Title: RNR3 Ribonucleoside-diphosphate reductase large chain 2 in Saccharomyces cerevisiae

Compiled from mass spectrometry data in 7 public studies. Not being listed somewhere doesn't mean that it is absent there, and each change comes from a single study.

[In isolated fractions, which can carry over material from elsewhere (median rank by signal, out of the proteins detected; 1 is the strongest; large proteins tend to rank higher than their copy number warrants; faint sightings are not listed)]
• cultured cells, soluble fraction  rank 710 of 2700 (1 study)

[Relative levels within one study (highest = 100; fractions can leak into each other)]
• fractions of cultured cells: 50 kDa filter retentate 100, 30 kDa filter retentate 48, 100 kDa filter retentate 38

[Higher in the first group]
• ups1Δ vs wild type, in Saccharomyces cerevisiae cells grown in synthetic complete glucose medium: 2.2× (n=4)
• 2 h recovery vs YPE growth, wild type, in Saccharomyces cerevisiae cells: 2× (n=3)

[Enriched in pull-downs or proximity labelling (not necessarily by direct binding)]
• His-Hsc82 pull-down vs untagged strain pull-down, in cobalt-affinity pull-downs from UV-irradiated Saccharomyces cerevisiae W303 cells: quantified only in His-Hsc82 WT (n=3)

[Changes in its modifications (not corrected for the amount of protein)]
• S806 phosphorylation (P21672): rapamycin for 1 h vs untreated, in npr1 deletion cells, in Saccharomyces cerevisiae cells grown in synthetic dextrose complete medium: 1.6× higher (n=3)
• S806 phosphorylation (P21672): nitrogen starvation vs exponential growth, wild type, in Saccharomyces cerevisiae wild-type cells grown in synthetic dextrose complete medium: 1.7× higher (n=6)